## EMC10 (ER membrane protein complex subunit 10), Homo sapiens (entries 1 to 190 of 381)

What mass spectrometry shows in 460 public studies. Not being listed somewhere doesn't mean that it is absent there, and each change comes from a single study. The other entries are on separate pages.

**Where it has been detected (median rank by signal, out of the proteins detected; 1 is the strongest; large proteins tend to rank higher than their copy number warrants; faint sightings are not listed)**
• bronchoalveolar lavage fluid  rank 660 of 4600 (1 study)
• peripheral blood leukocytes  rank 770 of 4100 (1 study)
• bone marrow plasma cells  rank 780 of 2800 (1 study)
• temporal artery  rank 1000 of 4200 (1 study)
• induced hepatocytes  rank 1300 of 5900 (1 study)
• WM239A cells  rank 1500 of 7200 (1 study)
• patient-derived tumoroids  rank 1500 of 6600 (1 study)
• HCT-15 cells  rank 1400 of 5900 (2 studies, 1200 to 1600)
• intestine  rank 1100 of 2600 (1 study)
• SCC-25 cells  rank 1400 of 3300 (1 study)
• HSC-6 cells  rank 1400 of 3200 (1 study)
• stratum corneum  rank 1400 of 3500 (1 study)
• MDA-MB-415 cells  rank 1600 of 4000 (1 study)
• astrocytes (Homo sapiens with Severe acute respiratory syndrome coronavirus 2)  rank 1800 of 5600 (1 study)
• astrocytes (Homo sapiens with Human immunodeficiency virus 1 with Severe acute respiratory syndrome coronavirus 2)  rank 1800 of 5600 (1 study)
• HCC1937 cells  rank 1600 of 4100 (1 study)
• Hs 578T cells  rank 1900 of 5800 (1 study)
• N/TERT-1 keratinocytes  rank 2100 of 6900 (1 study)
• glioblastoma primary cells  rank 1500 of 3200 (1 study)
• T-REx-293 cells  rank 2500 of 8900 (1 study)
• dentate gyrus  rank 1800 of 4900 (1 study)
• proximal tubular epithelial cells  rank 2100 of 6400 (1 study)
• LS174T cells  rank 2100 of 6000 (1 study)
• glioblastoma stem cells  rank 1300 of 2500 (1 study)
• skeletal muscle  rank 1800 of 4600 (2 studies, 1400 to 2200)
• germinal vesicle oocytes  rank 2100 of 6000 (1 study)
• prostate cancer cells  rank 2300 of 7100 (3 studies, 750 to 4400)
• blastocyst  rank 2100 of 5800 (1 study)
• amniotic fluid cells  rank 1500 of 2700 (1 study)
• LNCaP AI cells  rank 2300 of 6700 (1 study)
• left ventricle myocardium  rank 1500 of 2800 (1 study)
• articular chondrocytes  rank 2400 of 7200 (1 study)
• diffuse intrinsic pontine glioma cells  rank 1700 of 3300 (1 study)
• urine  rank 1400 of 2200 (3 studies, 1300 to 1500)
• pericytes (Homo sapiens with Severe acute respiratory syndrome coronavirus 2)  rank 2400 of 6500 (1 study)
• endothelial colony forming cells  rank 2700 of 8300 (1 study)
• astrocytes  rank 2200 of 5600 (1 study)
• SCaBER cells  rank 2200 of 5400 (1 study)
• iPSC-derived midbrain progenitor cells  rank 2400 of 6700 (1 study)
• monocyte-derived macrophages  rank 2300 of 5700 (7 studies, 1600 to 2800)
• NCI-H23 cells  rank 2400 of 6100 (2 studies, 2300 to 2400)
• 22Rv1 cells  rank 2500 of 6600 (2 studies, 2300 to 2700)
• BT-20 cells  rank 2400 of 6000 (2 studies, 1800 to 3000)
• Flp-In 293 cells  rank 2700 of 7700 (1 study)
• BT12 cells  rank 1500 of 2400 (1 study)
• pericytes (Homo sapiens with Human immunodeficiency virus 1 with Severe acute respiratory syndrome coronavirus 2)  rank 2500 of 6500 (1 study)
• Panc-1 cells  rank 2700 of 7200 (4 studies, 2400 to 3400)
• synovial fibroblasts  rank 1500 of 2200 (1 study)
• skin fibroblasts  rank 2300 of 5100 (4 studies, 1900 to 4000)
• glioma stem cells  rank 2700 of 6800 (2 studies, 2300 to 3000)
• aortic endothelial cells  rank 3000 of 8600 (1 study)
• MV4-11 cells  rank 2700 of 7000 (4 studies, 1700 to 4600)
• placental villi  rank 1800 of 3200 (1 study)
• CD4+ CAR-T cells  rank 2300 of 5100 (1 study)
• NCI-H1975 cells  rank 2900 of 7900 (1 study)
• HEK293 cells  rank 2800 of 7100 (25 studies, middle half 2300 to 3400)
• blood outgrowth endothelial cells  rank 3000 of 8300 (1 study)
• iPSC-derived cardiomyocytes  rank 2600 of 6300 (4 studies, 2100 to 3500)
• placental villi (Homo sapiens with Zika virus)  rank 1900 of 3200 (1 study)
• hepatic stellate cells  rank 2700 of 6400 (1 study)
• breast tumor  rank 2400 of 4900 (3 studies, 1700 to 2900)
• cholangiocytes  rank 3000 of 7500 (1 study)
• fibroblasts  rank 2400 of 4700 (3 studies, 1900 to 4600)
• occipital artery  rank 2200 of 4200 (1 study)
• lung tumor  rank 2900 of 6800 (2 studies, 2700 to 3000)
• SK-N-BE(2) cells  rank 3000 of 7600 (1 study)
• SW620 cells  rank 3000 of 7300 (2 studies, 2800 to 3200)
• MCF7 and T47D cells  rank 3000 of 7400 (1 study)
• lung adenocarcinoma cells  rank 3000 of 7100 (2 studies, 1800 to 4100)
• liver endothelial cells  rank 3200 of 8400 (1 study)
• HEK293 Flp-In cells  rank 3200 of 8400 (1 study)
• RKO cells  rank 3000 of 7300 (1 study)
• high-grade glioma  rank 2400 of 4600 (1 study)
• LGG275 astrocytoma cells  rank 2600 of 5300 (1 study)
• myotubes  rank 2500 of 4800 (1 study)
• A431 cells  rank 3200 of 7900 (3 studies, 2100 to 4400)
• iPSC-derived dopaminergic neurons  rank 3300 of 8800 (1 study)
• pericytes  rank 2900 of 6500 (1 study)
• Ishikawa cells  rank 2300 of 3900 (1 study)
• DLD-1 cells  rank 3500 of 9300 (2 studies, 3100 to 3900)
• gastric cancer cell lines  rank 3100 of 7500 (1 study)
• OE33 cells  rank 2700 of 5500 (1 study)
• THP-1 cells  rank 2800 of 5900 (8 studies, middle half 2100 to 3500)
• BLM cells  rank 3200 of 7700 (1 study)
• pluripotent stem cells  rank 2800 of 5600 (1 study)
• lung endothelial cells  rank 3400 of 8500 (1 study)
• interventricular septum  rank 2800 of 5400 (1 study)
• SUM159PT cells  rank 2800 of 5500 (1 study)
• double-positive cells  rank 2900 of 5800 (1 study)
• SK-MEL-147 cells  rank 3400 of 8000 (1 study)
• intestinal organoid monolayers (Homo sapiens with microbial community)  rank 3000 of 6300 (1 study)
• PEO1 cells  rank 3000 of 6300 (1 study)
• kidney endothelial cells  rank 3500 of 8500 (1 study)
• SW480 cells  rank 3400 of 7900 (5 studies, 2700 to 5600)
• kidney tubular epithelial cells  rank 3700 of 9200 (1 study)
• cardiac endothelial cells  rank 3500 of 8400 (1 study)
• EBC-1 cells  rank 2700 of 5000 (2 studies, 1700 to 3700)
• skin tumor  rank 3100 of 6500 (1 study)
• A549 cells  rank 3300 of 7300 (17 studies, middle half 3000 to 4300)
• brain endothelial cells  rank 3500 of 8500 (1 study)
• OVCAR-8 cells  rank 3100 of 6600 (1 study)
• medulloblastoma  rank 3500 of 8200 (1 study)
• liver  rank 3000 of 6000 (2 studies, 2600 to 3300)
• neurons  rank 2900 of 5800 (1 study)
• RH36 cells  rank 2500 of 4300 (1 study)
• Jurkat cells  rank 3400 of 7500 (6 studies, 1900 to 4400)
• MCF7 cells  rank 3200 of 6900 (11 studies, middle half 2000 to 3800)
• skeletal muscle myotubes  rank 2300 of 3600 (1 study)
• medulloblastoma tumor  rank 3500 of 8300 (1 study)
• A549 cells (Homo sapiens with Influenza A virus)  rank 3600 of 8600 (3 studies, 2000 to 3600)
• trophectoderm-like cells  rank 3600 of 8600 (1 study)
• cardiac fibroblasts  rank 2400 of 3900 (1 study)
• UM-UC-3 cells  rank 2500 of 4100 (2 studies, 2100 to 2900)
• liver sinusoidal endothelial cells  rank 3300 of 6800 (1 study)
• keratinocytes  rank 2700 of 4600 (2 studies, 2600 to 2700)
• HEK293T cells  rank 3000 of 5800 (20 studies, middle half 2500 to 3900)
• T-ALL cells  rank 3500 of 7500 (1 study)
• embryonic stem cells  rank 3600 of 8100 (4 studies, 1700 to 6100)
• dermal fibroblasts  rank 2800 of 4900 (2 studies, 1900 to 3700)
• HUVEC  rank 3500 of 7500 (4 studies, 3100 to 6400)
• BEAS-2B cells  rank 2900 of 5200 (2 studies, 1800 to 4100)
• DKFZ-BT66 cells  rank 3100 of 5700 (1 study)
• neural progenitor cells  rank 3100 of 5700 (3 studies, 1200 to 5000)
• CD4+ T cells  rank 3600 of 7700 (2 studies, 2700 to 4500)
• kidney organoids  rank 2400 of 3500 (1 study)
• iPSC-derived endothelial cells  rank 3300 of 6700 (1 study)
• MM.1S cells  rank 3400 of 6800 (3 studies, 3000 to 5600)
• PC-3 cells  rank 3500 of 7500 (5 studies, 2100 to 4800)
• HEK293A cells  rank 2700 of 4400 (1 study)
• iPSC-derived astrocytes  rank 3400 of 6900 (3 studies, 2700 to 4600)
• KMS-34 cells  rank 2800 of 4700 (1 study)
• thoracic aorta  rank 3400 of 6800 (1 study)
• MEG-01 cells  rank 3600 of 7400 (1 study)
• cardiac organoids  rank 3000 of 5100 (2 studies, 2000 to 4000)
• retinal pigment epithelium  rank 3500 of 7100 (1 study)
• DAOY cells  rank 3500 of 7000 (1 study)
• U2OS cells  rank 3700 of 7600 (5 studies, 2200 to 4300)
• prefrontal cortex  rank 3900 of 8500 (1 study)
• hepatocytes  rank 2800 of 4500 (3 studies, 2600 to 2900)
• HT-1080 cells  rank 3900 of 8500 (2 studies, 2400 to 5400)
• microglia  rank 3600 of 7200 (1 study)
• Ramos cells  rank 3500 of 6700 (2 studies, 3100 to 3800)
• enteroids  rank 3400 of 6300 (1 study)
• ARPE-19 cells  rank 3400 of 6600 (2 studies, 2900 to 4000)
• liver spheroids  rank 3300 of 5900 (1 study)
• neural stem cells  rank 3900 of 8400 (2 studies, 3100 to 4700)
• LM3 cells  rank 3100 of 5300 (1 study)
• RPMI-8226 cells  rank 3400 of 6200 (2 studies, 2700 to 4100)
• monocytes  rank 2700 of 3900 (1 study)
• induced pluripotent stem cells  rank 3800 of 7600 (8 studies, middle half 3100 to 4000)
• iPSC-derived astrocytes (Homo sapiens with JC polyomavirus)  rank 3800 of 7600 (1 study)
• HSMM-C3 cells  rank 2800 of 4100 (1 study)
• low-grade serous ovarian carcinoma cell lines  rank 3200 of 5500 (1 study)
• THP-1 macrophages  rank 3200 of 5500 (3 studies, 2500 to 3700)
• BT-549 cells  rank 3700 of 7200 (2 studies, 3500 to 3900)
• head and neck squamous cell carcinoma tumor  rank 4200 of 9200 (1 study)
• bone marrow mesenchymal stem cells  rank 3200 of 5500 (2 studies, 1900 to 4600)
• craniopharyngioma  rank 3200 of 5300 (1 study)
• BE(2)-C cells  rank 3800 of 7400 (1 study)
• valve interstitial cells  rank 3800 of 7600 (1 study)
• bone marrow mesenchymal stromal cells  rank 3000 of 4800 (2 studies, 2300 to 3700)
• HMy2.C1R cells  rank 3800 of 7700 (1 study)
• SK-N-SH cells (Homo sapiens with Severe acute respiratory syndrome coronavirus 2)  rank 3000 of 4600 (1 study)
• KM12SM cells  rank 3600 of 6700 (1 study)
• KM12C cells  rank 3600 of 6800 (1 study)
• IMR-90 cells  rank 3800 of 7500 (1 study)
• pancreatic duct-like organoids  rank 3200 of 5200 (2 studies, 2800 to 3600)
• SW1990 cells  rank 3700 of 7000 (1 study)
• lung  rank 4200 of 8800 (3 studies, 3900 to 5100)
• mesenchymal stem cells  rank 3500 of 6300 (1 study)
• iPSC-derived neurons  rank 3800 of 7400 (2 studies, 2900 to 4800)
• 2-cell embryo  rank 3500 of 6100 (1 study)
• nasal epithelium ALI culture (Homo sapiens with Severe acute respiratory syndrome coronavirus 2)  rank 3000 of 4300 (1 study)
• AMO-1 cells  rank 3300 of 5300 (1 study)
• A375 cells  rank 3700 of 6800 (5 studies, 3100 to 4500)
• HT-29 cells  rank 3900 of 7500 (5 studies, 2400 to 5400)
• DKFZ-BT40 cells  rank 3400 of 5600 (1 study)
• hTERT RPE-1 cells  rank 4000 of 7800 (2 studies, 3700 to 4400)
• MCF10A cells  rank 3900 of 7300 (4 studies, 3400 to 5500)
• Ewing sarcoma cells  rank 3900 of 7300 (1 study)
• MDA-MB-231 cells  rank 3700 of 6400 (13 studies, middle half 2800 to 4000)
• OV231 cells  rank 3900 of 7200 (1 study)
• iPSC-derived midbrain dopaminergic neurons  rank 3800 of 6800 (2 studies, 3500 to 4100)
• CD8+ CAR-T cells  rank 3700 of 6400 (1 study)
• K562 cells  rank 3900 of 7000 (13 studies, middle half 3100 to 4000)
• HCT116 cells  rank 4000 of 7400 (11 studies, middle half 3700 to 4600)
• MOLT-4 cells  rank 3500 of 5600 (2 studies, 3300 to 3600)
• peripheral blood mononuclear cells  rank 3700 of 6500 (2 studies, 3700 to 3800)
• iPSC-derived neural cells  rank 4200 of 8300 (1 study)
• SH-SY5Y cells  rank 4200 of 8000 (10 studies, middle half 3700 to 5200)